## Hspa12b, Heat shock 70 kDa protein 12B, Mus musculus

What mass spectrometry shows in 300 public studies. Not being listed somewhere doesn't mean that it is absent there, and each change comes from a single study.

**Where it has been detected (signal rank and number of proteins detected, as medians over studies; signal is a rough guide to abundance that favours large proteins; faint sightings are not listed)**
- glomerular endothelial cells: rank 67 of 4000 (1 study)
- brain endothelial cells: rank 110 of 3100 (7 studies, 34 to 290)
- heart endothelial cells: rank 66 of 820 (1 study)
- glomeruli: rank 230 of 9700 (1 study)
- skeletal muscle endothelial cells: rank 70 of 810 (1 study)
- lung endothelial cells: rank 79 of 900 (1 study)
- bEnd.3 cells: rank 210 of 5300 (2 studies, 180 to 250)
- liver endothelial cells: rank 220 of 4100 (1 study)
- kidney glomerulus: rank 380 of 8800 (1 study)
- forebrain: rank 460 of 7600 (1 study)
- pelvis: rank 480 of 6100 (1 study)
- liver sinusoidal endothelial cells: rank 520 of 6500 (1 study)
- peripheral nerve: rank 400 of 2900 (1 study)
- lung: rank 580 of 5000 (21 studies, middle half 370 to 840)
- heart left ventricle: rank 680 of 4600 (4 studies, 460 to 1200)
- adipose tissue: rank 840 of 6500 (1 study)
- gonadal white adipocytes: rank 910 of 7600 (1 study)
- podocytes: rank 620 of 3500 (1 study)
- nucleus accumbens: rank 660 of 3400 (2 studies, 440 to 890)
- cardiac endothelial cells: rank 540 of 2100 (1 study)
- glomerulus: rank 800 of 4200 (5 studies, 620 to 1100)
- subcutaneous adipose tissue: rank 990 of 6200 (2 studies, 670 to 1300)
- cardiomyocytes: rank 800 of 3900 (2 studies, 530 to 1100)
- right atrium: rank 970 of 5500 (2 studies, 610 to 1300)
- brown adipose tissue: rank 890 of 4500 (10 studies, middle half 770 to 1200)
- left atrium: rank 980 of 5300 (2 studies, 650 to 1300)
- circle of Willis: rank 850 of 4000 (1 study)
- soleus muscle: rank 1000 of 5000 (3 studies, 680 to 1800)
- lung tumor: rank 1100 of 5500 (1 study)
- subcutaneous white adipose tissue: rank 1200 of 6100 (3 studies, 870 to 1400)
- right ventricle: rank 1100 of 4900 (3 studies, 630 to 1100)
- left ventricle: rank 1200 of 4800 (5 studies, 640 to 1400)
- dorsal root ganglion: rank 1500 of 7900 (3 studies, 1400 to 2900)
- gonadal adipose tissue: rank 1400 of 6400 (1 study)
- diaphragm: rank 1400 of 6100 (1 study)
- cortical GFP-negative cells: rank 1100 of 3900 (2 studies, 980 to 1300)
- back skin dermis: rank 780 of 1900 (1 study)
- mesangial cells: rank 1100 of 3500 (1 study)
- lung neutrophils: rank 1100 of 3800 (1 study)
- tendon: rank 1100 of 3600 (1 study)
- visceral adipose tissue: rank 1500 of 6300 (2 studies, 880 to 2100)
- heart: rank 1200 of 3800 (30 studies, middle half 960 to 1400)
- thoracic aorta: rank 1700 of 7900 (1 study)
- aorta: rank 1400 of 4400 (3 studies, 990 to 2000)
- cerebellum: rank 1700 of 6300 (6 studies, 850 to 3500)
- tibialis anterior muscle: rank 1100 of 2400 (2 studies, 950 to 1200)
- fetal liver HSPCs: rank 1300 of 3800 (1 study)
- gastrocnemius muscle: rank 1300 of 3800 (4 studies, 820 to 1800)
- heart infarct border zone: rank 1200 of 2900 (1 study)
- quadriceps muscle: rank 1400 of 4200 (2 studies, 1000 to 1900)
- microglia: rank 1800 of 6700 (4 studies, 1200 to 3700)
- epididymal white adipose tissue: rank 1700 of 5500 (4 studies, 1200 to 2100)
- hippocampal CA pyramidal cell layer: rank 1400 of 3800 (1 study)
- embryo head: rank 2000 of 7400 (1 study)
- spinal cord: rank 1400 of 3500 (3 studies, 500 to 3200)
- dentate gyrus granule cell layer: rank 1500 of 3700 (1 study)
- muscle-tendon junction: rank 1400 of 3400 (1 study)
- muscle: rank 1400 of 3500 (2 studies, 1400 to 1500)
- striatum: rank 2000 of 6500 (5 studies, 1000 to 2900)
- stomach: rank 2200 of 7700 (3 studies, 1500 to 2500)
- cardiac outflow tract: rank 2100 of 6200 (1 study)
- dentate gyrus: rank 1800 of 4700 (1 study)
- aortic root: rank 1400 of 2400 (1 study)
- skeletal muscle: rank 1800 of 3700 (11 studies, middle half 1500 to 1900)
- thalamus: rank 2800 of 8800 (1 study)
- triceps brachii muscle: rank 1300 of 2000 (1 study)
- sciatic nerve: rank 2200 of 5500 (6 studies, 880 to 2900)
- cerebral cortex: rank 2400 of 6500 (10 studies, middle half 1200 to 3600)
- brain: rank 2300 of 5900 (31 studies, middle half 1800 to 2800)
- kidney: rank 2400 of 5800 (19 studies, middle half 2000 to 2700)
- superior mesenteric artery: rank 1600 of 2400 (1 study)
- ovary: rank 2700 of 6900 (2 studies, 1300 to 4100)
- prefrontal cortex: rank 2600 of 6200 (3 studies, 2200 to 3400)
- paw skin: rank 2800 of 6900 (2 studies, 2600 to 3000)
- forepaw: rank 2000 of 3500 (1 study)
- midbrain: rank 2500 of 5100 (1 study)
- ML-1 cells: rank 2900 of 7000 (1 study)
- astrocytes: rank 2800 of 6200 (1 study)
- Purkinje cells: rank 1800 of 2600 (1 study)
- hippocampus: rank 2600 of 5100 (24 studies, middle half 970 to 3100)
- kidney tubules: rank 2800 of 5600 (1 study)
- retina: rank 2700 of 5400 (6 studies, 1100 to 4500)
- anterior presomitic mesoderm: rank 3300 of 7500 (1 study)
- large intestine: rank 3200 of 7300 (1 study)
- jejunum: rank 3400 of 7600 (2 studies, 3000 to 3700)
- embryonic fibroblasts: rank 3100 of 6700 (6 studies, 610 to 5700)
- colon: rank 3500 of 8200 (4 studies, 1700 to 4700)
- back skin: rank 2300 of 3600 (1 study)
- cortex: rank 2900 of 5400 (2 studies, 1600 to 4100)
- testis: rank 3600 of 8400 (3 studies, 3500 to 4100)
- pancreas: rank 3400 of 7400 (2 studies, 3100 to 3600)
- hypothalamus: rank 3200 of 6300 (5 studies, 1900 to 3700)
- spleen: rank 3800 of 8200 (6 studies, 3100 to 5700)
- posterior presomitic mesoderm: rank 3600 of 7400 (1 study)
- somites: rank 3800 of 7500 (1 study)
- skin fibroblasts: rank 3200 of 5400 (1 study)
- liver: rank 3700 of 6900 (16 studies, middle half 3000 to 4300)
- ileum: rank 3500 of 6100 (1 study)
- distal colon: rank 3400 of 6000 (1 study)
- head: rank 3600 of 5800 (1 study)
- pancreatic islets: rank 3600 of 5700 (2 studies, 3400 to 3800)
- colon (Mus musculus with Citrobacter rodentium): rank 3300 of 4700 (1 study)
- proximal colon: rank 3700 of 5900 (1 study)
- bone marrow: rank 3900 of 6200 (1 study)
- spermatogonia: rank 4200 of 7300 (1 study)
- cortical astrocytes: rank 4000 of 6500 (1 study)
- neocortex: rank 3600 of 5100 (1 study)
- intestine: rank 4800 of 7800 (2 studies, 4400 to 5100)
- C2C12 cells: rank 5000 of 7200 (1 study)
- thymus: rank 5400 of 7900 (2 studies, 5300 to 5400)
- blood progenitor cells: rank 5700 of 8300 (1 study)

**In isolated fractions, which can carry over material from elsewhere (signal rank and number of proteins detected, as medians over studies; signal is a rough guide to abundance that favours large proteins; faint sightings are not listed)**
- dermal microvascular endothelial cells, extracellular vesicles: rank 120 of 3300 (1 study)
- brain microvessels, microvascular fragments: rank 210 of 9100 (1 study)
- lung, integral membranes: rank 110 of 2200 (1 study)
- lung, nuclear extract: rank 380 of 7400 (1 study)
- heart left ventricle, soluble fraction: rank 340 of 3800 (1 study)
- heart, membranes: rank 400 of 4900 (1 study)
- heart, integral membranes: rank 200 of 1100 (1 study)
- small intestinal epithelial cells, membranes: rank 680 of 6400 (1 study)
- urinary bladder, integral membranes: rank 400 of 1800 (1 study)
- small intestinal epithelial cells, cytosol: rank 750 of 4900 (1 study)
- lung, insoluble fraction: rank 520 of 2000 (1 study)
- heart, decellularized extracellular matrix: rank 620 of 2600 (1 study)
- heart, mitochondria: rank 560 of 2000 (1 study)
- lung, extracellular vesicles: rank 750 of 2600 (1 study)
- striatum, synaptosomes: rank 1400 of 7800 (1 study)
- bone marrow, cytoplasm: rank 1700 of 8000 (1 study)

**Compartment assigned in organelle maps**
- plasma membrane: liver

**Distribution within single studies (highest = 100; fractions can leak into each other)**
- glomerular endothelial cells 100, podocytes 11, mesangial cells 5
- kidney 100, brain 95, liver 47
- lung 100
- microglia 100, BV-2 cells 5
- lung 100, heart 47, subcutaneous white adipose tissue 45, gonadal adipose tissue 39, down to liver 7
- fractions of neural stem cells: nucleus 100, whole 66, cytosol 38

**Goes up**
- 12 weeks high-fat diet vs chow diet, in wild type, in brown adipose tissue of mice: 1.7x (n=4)
- day 3 vs day 0 of reprogramming, wild-type, in mouse embryonic fibroblasts and early iPSC colonies during reprogramming with Yamanaka factors: 2.3x (n=3)
- Clpp knockout vs control, both with non-targeting siRNA, in immortalized mouse embryonic fibroblasts: quantified only in CLPP KO (n=3)
- 50 nM rapamycin (40 h) vs DMSO in control cells, in mouse EPP2 pancreatic cancer cells with doxycycline-induced Cas9: 1.8x (n=5)
- 50 nM rapamycin (40 h) vs DMSO in Elp3 knockout cells, in mouse EPP2 pancreatic cancer cells with doxycycline-induced Cas9: 1.5x (n=5)
- sepsis-associated acute kidney injury vs sepsis without kidney injury, both 24 h after LPS, in kidney of adult male C57BL/6 mice: 1.6x (n=6)
- Slc6a6 (TauT) knockout vs wild type, in Lin-negative leukemia stem cells sorted from spleens of leukemic mice: 3.6x (n=5)
- beta-cell Vps41 knockout vs floxed control, in pancreatic islets of female mice: 1.5x (n=3)
- voluntary wheel running vs sedentary, female mice at ZT16, in quadriceps muscle of young mice: 1.6x (n=3)
- old vs young, in back skin of mice: 1.5x (n=4)
- high-fat diet vs control diet, in subcutaneous white adipose tissue of adult male C57BL/6 mice: 1.9x (n=6)

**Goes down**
- T-cadherin siRNA vs control siRNA, in C2C12 mouse myotubes: 3.8x (n=4)
- DSS colitis day 10 vs healthy, in decellularized extracellular matrix of colon from mice: 2.1x (n=5)
- DSS colitis day 38 vs healthy, in decellularized extracellular matrix of colon from mice: 2.3x (n=5)
- DSS colitis day 80 vs healthy, in decellularized extracellular matrix of colon from mice: 1.7x (n=5)
- Lonp1 siRNA knockdown vs non-targeting siRNA, both in Clpp knockout cells, in immortalized mouse embryonic fibroblasts: quantified only in CLPP KO (n=3)
- 8 weeks high-fat diet vs 8 weeks regular chow, in epididymal visceral white adipose tissue of mice: 4.3x (n=5)
- 4 weeks high-fat diet then 4 weeks chow vs 8 weeks regular chow, in epididymal visceral white adipose tissue of mice: 18x (n=5)
- medium from Atg7 knockout adipocytes vs medium from wild type adipocytes, both on high-fat diet, in medium conditioned for 24 h by gonadal white adipose tissue adipocytes from high-fat-diet-fed mice: 4.3x (n=4)
- heterozygous Chchd10 mutant knock-in vs wild type, in heart tissue of mice: 1.3x (n=4)
- hepatocyte Tsc1 knockout with RagA GTP vs wild type, in livers of adult female mice after 24 h fasting: 1.5x (n=4)
- bleomycin-induced fibrosis at day 28 vs healthy day 0, in lung tissue of mice: 1.5x (n=4)
- bleomycin vs saline, in Vcan heterozygous mice, in lung tissue of mice: 1.9x (n=3)
- bleomycin (21 days) vs PBS, in wild type, in lung of adult C57BL/6J mice: 1.4x (n=3)
- osmotic stress (sucrose 450 mosm/L, 24 h) vs control medium, both mock transfected, in mouse embryonic fibroblast (MEF) cells: 2x (n=5)
- 14-week-old vs 4-week-old females, in paw skin (dermis and epidermis) of C57BL/6J mice: 1.6x (n=4)

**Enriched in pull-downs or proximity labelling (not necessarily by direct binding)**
- astrocyte TurboID endfoot pull-down vs tdTomato control pull-down, both LPS-injected, in streptavidin pull-downs of biotinylated proteins from isolated cortical blood vessels of adult mice with astrocyte-specific AAV expression: quantified only in TurboID LPS (n=3)
- ATG7(2) pull-down vs empty vector pull-down, in anti-FLAG pull-downs from Atg7 knockout mouse embryonic fibroblasts: quantified only in ATG7(2) bait (n=3)
- PROX1 pull-down vs IgG control, with benzonase, in benzonase-treated chromatin immunoprecipitates from formaldehyde-crosslinked liver of C57BL/6N mice: 2.4x (n=4)

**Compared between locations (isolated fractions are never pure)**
- brain capillary fraction vs whole brain lysate, in Mus musculus: 15x higher (n=4)
- isolated brain endothelial cells vs full brain tissue, in Mus musculus: 50x higher (n=4)
- GFP-positive interneurons vs GFP-negative cells, both sham, in Mus musculus: 2.2x lower (n=6)
- kidney vs liver, ZT4, in Mus musculus nuclear extract: 1.9x higher (n=3)
- kidney vs liver, ZT7, in Mus musculus nuclear extract: 1.8x higher (n=3)
- liver vs brain, in Mus musculus: 2x lower (n=2)
- liver vs brain, in Mus musculus: 1.5x lower (n=2)
- lung vs kidney, in Mus musculus: quantified only in lung (n=3)
- lung vs liver, ZT7, in Mus musculus nuclear extract: 34x higher (n=3)
- lung vs liver, ZT10, in Mus musculus nuclear extract: 34x higher (n=3)
- mesangial cells vs endothelial cells, in Mus musculus: 16x lower (n=5)
- nucleus vs whole cell input, in mouse neural stem cells: 1.5x higher (n=4)
- nucleus vs cytosol, in mouse neural stem cells: 2.6x higher (n=4)
- podocytes vs endothelial cells, in Mus musculus: 7.3x lower (n=5)
- tendon vs central muscle, in soleus muscle of mice, dissected into parts: 1.9x higher (n=4)

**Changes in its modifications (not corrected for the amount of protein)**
- S25 phosphorylation (Q9CZJ2): human ULK1 re-expression vs vector control, both starved in HBSS, in ULK1/ULK2 double knockout mouse embryonic fibroblasts: 3.9x lower (n=5)
- S25 phosphorylation (Q9CZJ2): norepinephrine (30 min) vs untreated, in isolated pancreatic islets of mice: 1.5x lower (n=3)
- S25 and/or S29 phosphorylation (Q9CZJ2): dexamethasone vs untreated, both insulin-stimulated, in mouse 3T3-L1 adipocytes differentiated in culture: 5.1x lower (n=4)
- S25 and/or S29 phosphorylation (Q9CZJ2): dexamethasone vs untreated, both unstimulated, in mouse 3T3-L1 adipocytes differentiated in culture: 5.7x lower (n=4)
- S276 phosphorylation (Q9CZJ2): BCNU and auranofin (2 h) vs untreated, both stimulated with insulin, in 3T3-L1 adipocytes differentiated in culture from fibroblasts: 1.6x lower (n=4)
- S276 phosphorylation (Q9CZJ2): insulin stimulation vs no insulin, both untreated, in 3T3-L1 adipocytes differentiated in culture from fibroblasts: 2.9x higher (n=4)
- S276 phosphorylation (Q9CZJ2): insulin (100 nM, 10 min) vs no insulin, in control cells, in mouse 3T3-L1 adipocytes differentiated in culture: 4.7x higher (n=6)
- S276 phosphorylation (Q9CZJ2): insulin (100 nM, 10 min) vs no insulin, in dexamethasone-treated cells, in mouse 3T3-L1 adipocytes differentiated in culture: 2.8x higher (n=4)
- S276 phosphorylation (Q9CZJ2): insulin (100 nM, 10 min) vs no insulin, in TNF-treated cells, in mouse 3T3-L1 adipocytes differentiated in culture: 5.8x higher (n=4)
- S276 phosphorylation (Q9CZJ2): insulin (100 nM, 10 min) vs no insulin, in MPQ-treated cells, in mouse 3T3-L1 adipocytes differentiated in culture: 6.1x higher (n=4); this study has 5 more such comparisons
- S29 phosphorylation (Q9CZJ2): enalapril and metoprolol vs saline, in sham-operated mice, in left ventricle tissue of adult mice: 1.9x lower (n=6)
- S46 phosphorylation (Q9CZJ2): BCNU and auranofin (2 h) vs untreated, both stimulated with insulin, in 3T3-L1 adipocytes differentiated in culture from fibroblasts: 8.2x lower (n=4)
- S46 phosphorylation (Q9CZJ2): dexamethasone vs untreated, both insulin-stimulated, in mouse 3T3-L1 adipocytes differentiated in culture: 4.9x lower (n=4)
- S46 phosphorylation (Q9CZJ2): dexamethasone vs untreated, both unstimulated, in mouse 3T3-L1 adipocytes differentiated in culture: 3.6x lower (n=4)
- S46 phosphorylation (Q9CZJ2): human ULK1 re-expression vs vector control, both starved in HBSS, in ULK1/ULK2 double knockout mouse embryonic fibroblasts: 4.2x lower (n=5)
- T42 phosphorylation (Q9CZJ2): dexamethasone vs untreated, both insulin-stimulated, in mouse 3T3-L1 adipocytes differentiated in culture: 4.9x lower (n=4)
- T42 phosphorylation (Q9CZJ2): dexamethasone vs untreated, both unstimulated, in mouse 3T3-L1 adipocytes differentiated in culture: 3.3x lower (n=4)